**Equus caballus PKM Pyruvate kinase**

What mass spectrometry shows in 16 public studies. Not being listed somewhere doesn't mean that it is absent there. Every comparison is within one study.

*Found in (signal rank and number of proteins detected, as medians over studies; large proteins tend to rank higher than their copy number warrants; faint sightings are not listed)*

- myofibroblasts  #23 of 3200 (1 study)
- articular cartilage  #29 of 3000 (1 study)
- right ventricle  #37 of 4600 (1 study)
- left ventricle  #34 of 3600 (2 studies, 22 to 46)
- dental pulp  #17 of 880 (1 study)
- superficial digital flexor tendon  #48 of 4600 (1 study)
- right atrium  #44 of 3900 (2 studies, 22 to 67)
- left atrium  #44 of 3100 (3 studies, 28 to 66)
- common digital extensor tendon  #51 of 3800 (1 study)
- deep digital flexor tendon  #52 of 3900 (1 study)
- yolk sac fluid  #53 of 660 (1 study)
- uterine fluid  #49 of 360 (1 study)
- synovial fluid  #68 of 420 (2 studies, 25 to 110)
- sperm  #48 of 190 (2 studies, 43 to 54)
- endometrium  #190 of 2000 (1 study)
- seminal plasma  #140 of 550 (1 study)

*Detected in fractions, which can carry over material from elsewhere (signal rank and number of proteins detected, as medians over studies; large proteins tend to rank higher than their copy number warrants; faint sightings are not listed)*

- synovial fluid, depleted of abundant proteins  #38 of 280 (1 study)
- endometrial mesenchymal stem cells, culture medium  #42 of 230 (1 study)
- blood plasma, depleted of abundant proteins  #90 of 930 (1 study)
- superficial digital flexor tendon, fascicles  #50 of 230 (1 study)
- superficial digital flexor tendon, interfascicular matrix  #72 of 370 (1 study)
- co-culture, culture medium  #140 of 600 (1 study)
- myofibroblasts, culture medium  #140 of 610 (1 study)